# Candida albicans MRP8 – Mrp8p [Q5A646]

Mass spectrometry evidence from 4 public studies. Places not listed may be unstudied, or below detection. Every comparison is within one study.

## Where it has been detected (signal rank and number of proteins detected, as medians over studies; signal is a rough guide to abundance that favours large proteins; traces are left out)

• cultured cells; no. 1000 of 3600 (3 studies, 940 to 1500)
• bone marrow-derived macrophages (Mus musculus with Candida albicans); no. 4200 of 9300 (1 study)

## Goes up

• YNB-NAG vs YNB minimal medium, in Candida albicans SC5314 cells: 2x (n=4)
• Lee medium vs YNB minimal medium, in Candida albicans SC5314 cells: 3.4x (n=4)